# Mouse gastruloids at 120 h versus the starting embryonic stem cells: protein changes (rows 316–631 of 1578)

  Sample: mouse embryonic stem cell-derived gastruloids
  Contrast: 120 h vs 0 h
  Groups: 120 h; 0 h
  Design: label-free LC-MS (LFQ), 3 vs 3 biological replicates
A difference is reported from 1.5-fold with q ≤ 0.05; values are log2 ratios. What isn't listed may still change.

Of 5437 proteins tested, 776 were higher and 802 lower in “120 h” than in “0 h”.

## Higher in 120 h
gene_name	log2_ratio	replicates_agreeing	q
Rassf2	+1.5	3/3	0.0004
Oat	+1.5	3/3	5e-05
Ccar2	+1.5	3/3	3e-06
Adam10	+1.5	3/3	0.0001
Gpkow	+1.5	3/3	0.0004
Ttc3	+1.5	3/3	0.001
Selenoh	+1.5	3/3	1e-05
Agrn	+1.5	3/3	0.004
Pgls	+1.4	3/3	6e-05
H3c2	+1.4	3/3	6e-06
Rab8b	+1.4	3/3	0.001
Cdk4	+1.4	3/3	5e-06
Lin28b	+1.4	3/3	0.0002
Clcc1	+1.4	3/3	0.0005
Bag2	+1.4	3/3	0.0001
Ift74	+1.4	3/3	0.003
Prom1	+1.4	3/3	0.002
Ctbp1	+1.4	3/3	7e-05
H2ac20/Hist2h2aa1	+1.4	3/3	0.0005
Smarca1	+1.4	3/3	2e-05
Golim4	+1.4	3/3	0.0007
Amot	+1.4	3/3	0.002
Fads2	+1.4	3/3	0.0002
Msra	+1.4	3/3	8e-05
Cul4a	+1.3	3/3	0.0004
Rcn2	+1.3	3/3	0.005
Homer3	+1.3	3/3	0.002
Gpsm1	+1.3	3/3	0.0006
Lman2l	+1.3	3/3	0.0002
Arpc1a	+1.3	3/3	8e-05
Psat1	+1.3	3/3	2e-05
Tsen34	+1.3	3/3	4e-05
Cfl2	+1.3	3/3	2e-05
Hdgfl3	+1.3	3/3	0.0004
Znf326	+1.3	3/3	5e-05
Papss1	+1.3	3/3	0.0002
Rbm4	+1.3	3/3	3e-05
Arid3a	+1.3	3/3	8e-05
Tpp1	+1.3	3/3	0.001
Ppt1	+1.3	3/3	0.0005
Nudt3	+1.3	3/3	0.0008
Alg2	+1.3	3/3	0.0002
Wiz	+1.3	3/3	7e-05
Ewsr1	+1.3	3/3	1e-05
Gusb	+1.3	3/3	0.0002
Gphn	+1.3	3/3	5e-05
Hmgcr	+1.3	3/3	0.001
Isoc1	+1.3	3/3	7e-05
Add1	+1.3	3/3	2e-05
Prdx4	+1.3	3/3	3e-06
Mtco1	+1.3	3/3	0.04
Asf1a	+1.3	3/3	0.001
Hsdl1	+1.3	3/3	0.0008
Nt5dc2	+1.2	3/3	1e-05
Rps29	+1.2	3/3	0.0007
Crmp1	+1.2	3/3	3e-05
Hnrnpd	+1.2	3/3	0.002
Gtf2i	+1.2	3/3	2e-06
Tmem167a	+1.2	3/3	0.0008
Galnt2	+1.2	3/3	0.001
Sh3bgrl	+1.2	3/3	5e-05
H2az2/H2az1	+1.2	3/3	0.0005
Uhrf1	+1.2	3/3	2e-05
Rps6ka3	+1.2	3/3	5e-06
Atg4b	+1.2	3/3	0.0003
Srp9	+1.2	2/2	0.002
Nsdhl	+1.2	3/3	6e-05
C1qbp	+1.2	3/3	0.005
Cyp51a1	+1.2	3/3	8e-06
Acyp1	+1.2	3/3	0.0002
Marcks	+1.2	3/3	0.0004
Zc3h7b	+1.2	3/3	2e-05
Rcn1	+1.2	3/3	6e-05
Emc6	+1.2	3/3	0.0008
Sdhc	+1.2	3/3	0.002
Usp3	+1.2	3/3	0.0008
Stk3	+1.2	3/3	0.005
Vezf1	+1.2	3/3	0.002
Map2k6	+1.2	3/3	0.0001
Zfp91	+1.2	3/3	0.0006
Chd7	+1.2	3/3	6e-05
Aacs	+1.2	3/3	2e-05
Igf2bp2	+1.2	3/3	4e-05
Mtnd5	+1.1	3/3	0.03

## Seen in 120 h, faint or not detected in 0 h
gene	replicates_detected
Sirt6	3/3
Igdcc3	3/3
Mettl9	3/3
Tagln3	3/3
Ift70a1/Ift70b/Ift70a2	3/3
Lrrc42	3/3
Sirpa	3/3
Msl1	3/3
Ap3b2	3/3
Gemin8	3/3
Rab2b	3/3
Rgma	3/3
Obi1	3/3
Sp8/Sp9	3/3
Ssbp3	3/3
Sdc1	3/3
Plpp3	3/3
Foxb1	3/3
Aida	3/3
Senp7	3/3
Nynrin	3/3
Znf608	3/3
Lyrm2	3/3
Ift81	3/3
Zfp280b	3/3
Zfp362	3/3
Mmab	3/3
Fras1	3/3
Pja1/Pja2	3/3
Hspa12a	3/3
Cpne2	3/3
Klhl11	3/3
Bcl7a	3/3
Acsl6	3/3
Bche	3/3
Galc	3/3
Cln5	3/3
Pigx	3/3
Rab28	3/3
Trim59	3/3
Atp1a2	3/3
Sema4c	3/3
Nr2c1	3/3
Cracd	3/3
Chid1	3/3
Hectd4	3/3
Epm2aip1	3/3
Paip2	3/3
Retreg2	3/3
Alcam	3/3
Ift46	3/3
Sox13	3/3
Pcif1	3/3
Gbx2/Gbx1	3/3
Casp2	3/3
Prkag2	3/3
Cblb	3/3
Ptdss1	3/3
Abraxas1	3/3
Ammecr1l	3/3
Armcx1	3/3
Zbtb16	3/3
Lrp4	3/3
Zfp37	3/3
Ccnd2	3/3
Tube1	3/3
Sfrp1	3/3
Zeb1	3/3
Gpr89	3/3
Chtf8	3/3
Znf280d	3/3
Rad9a	3/3
Alg9	3/3
Tada3	3/3
Rhob	3/3
Rap2a	3/3
Stau2	3/3
Gng10	3/3
Mospd1	3/3
Ints6l	3/3
Dtl	3/3
Lmo4	3/3
Ntn1	3/3

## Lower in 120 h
gene_name	log2_ratio	replicates_agreeing	q
Ostf1	-2.1	3/3	1e-05
Epcam	-2.1	3/3	6e-06
Plec	-2.0	3/3	1e-07
Kdm4c	-2.0	2/2	0.0004
Tanc1	-2.0	3/3	0.0002
Mov10	-2.0	3/3	5e-07
Fblim1	-1.9	3/3	0.0001
Ctnna2	-1.9	2/2	0.0007
Myo10	-1.9	2/2	0.0001
Cdh1	-1.9	3/3	3e-05
Abcc4	-1.9	3/3	0.0008
Impa2	-1.9	3/3	5e-06
Trim25	-1.9	3/3	8e-07
Gm6871	-1.8	3/3	0.004
Pmm1	-1.8	3/3	3e-06
Rbpms2	-1.8	3/3	6e-06
Myadm	-1.8	3/3	1e-05
Lgals1	-1.8	3/3	3e-06
Tuba4a	-1.8	3/3	8e-05
Klhl22	-1.8	3/3	7e-05
Lima1	-1.8	3/3	6e-06
Znf106	-1.8	3/3	8e-05
Upp1	-1.8	3/3	5e-06
Pdlim1	-1.8	3/3	3e-06
Ska3	-1.8	3/3	2e-05
Crip2	-1.8	3/3	0.0002
Oxnad1	-1.8	3/3	5e-05
Plcd1	-1.7	2/2	0.0001
Afap1	-1.7	3/3	0.006
Alg13	-1.7	3/3	0.0005
Csrp1	-1.7	3/3	0.0003
Gclm	-1.7	3/3	1e-05
Klhl13	-1.7	3/3	9e-05
Capn1	-1.7	3/3	0.0002
Txnip	-1.7	3/3	6e-05
Slc16a3	-1.7	3/3	7e-06
Esrp1	-1.7	3/3	0.0001
Helb	-1.7	3/3	1e-05
Acot9/Acot10	-1.7	3/3	4e-06
Chmp2a	-1.7	3/3	0.004
Sparc	-1.7	2/2	0.0007
Niban2	-1.6	3/3	1e-05
Anxa3	-1.6	3/3	3e-06
Igfbp2	-1.6	3/3	0.0005
Hspbap1	-1.6	3/3	2e-05
Pml	-1.6	3/3	6e-06
Aim2	-1.6	2/2	0.001
Usp28	-1.6	3/3	3e-06
Rrn3	-1.6	3/3	0.0003
Dnajc21	-1.6	3/3	7e-05
Ireb2	-1.6	3/3	4e-05
Gca	-1.6	3/3	0.0002
Stim1	-1.6	3/3	0.0001
Rif1	-1.6	3/3	7e-07
Epha2	-1.6	3/3	0.0001
Dppa5a	-1.6	2/2	0.02
Arhgef18	-1.6	2/2	0.0002
Ndufaf7	-1.5	3/3	0.0004
Atg2b	-1.5	3/3	0.0001
Mta3	-1.5	3/3	0.0001
Eif4a2	-1.5	3/3	2e-05
Slc25a20	-1.5	3/3	2e-05
Gstm2	-1.5	3/3	8e-06
Skt	-1.5	3/3	1e-05
Scml2	-1.5	3/3	9e-06
Lrrc57	-1.5	3/3	0.0002
Dnmt3b	-1.5	3/3	4e-06
Baz1a	-1.5	3/3	0.0002
Ckmt1	-1.5	3/3	0.0001
Cald1	-1.5	3/3	0.0001
Anxa11	-1.5	3/3	3e-06
Apoe	-1.5	3/3	6e-05
Flot1	-1.5	3/3	0.0001
Gnpnat1	-1.5	3/3	2e-05
Hmox1	-1.5	3/3	1e-05
Hltf	-1.4	2/2	0.003
Tcea3	-1.4	3/3	0.0004
Jarid2	-1.4	3/3	3e-05
Cd151	-1.4	3/3	0.006
Ca4	-1.4	3/3	4e-05
Cul4b	-1.4	3/3	2e-06
Hmmr	-1.4	3/3	2e-05
Me1	-1.4	3/3	3e-05

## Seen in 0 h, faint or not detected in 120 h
gene	replicates_detected
Bin2	3/3
Pdlim3	3/3
Mif4gd	3/3
Them6	3/3
Inf2	3/3
Dnd1	3/3
Noct	3/3
Gng3	3/3
Eps8	3/3
Mybl2	3/3
Lpin1	3/3
Tdrd12	3/3
Niban1	3/3
Ei24	3/3
Gk5	3/3
P0C913	3/3
Parvb	3/3
Als2	3/3
Ppp4r4	3/3
Eng	3/3
Atg2a	3/3
Urah	3/3
Hpdl	3/3
Ydjc	3/3
Nmi	3/3
Zc3hav1	3/3
Acsl5	3/3
Lmtk2	3/3
Alas1	3/3
Mtss1	3/3
Zc3h10	3/3
Dmrtc1c2	3/3
Cpt1a	3/3
Pnkd	3/3
Zfp989	3/3
Grhl2	3/3
Fam177a1	3/3
Bsdc1	3/3
Pi4k2b	3/3
Tspan9	3/3
Lrch1	3/3
Tfap2c	3/3
Rab27a	3/3
Phf11	3/3
Tfeb	3/3
Mef2d	3/3
Zfp640	3/3
Brwd1	3/3
AU015836	3/3
Parp12	3/3
Nav2	3/3
Gm10324	3/3
Mme	3/3
Tnk1	3/3
Amacr	3/3
Dgke	3/3
Bspry	3/3
Fbxo7	3/3
Tap2	3/3
Tap1	3/3
Tars3	3/3
Nr3c1	3/3
Tmcc3	3/3
Grtp1	3/3
Fbxo5	3/3
Ooep	3/3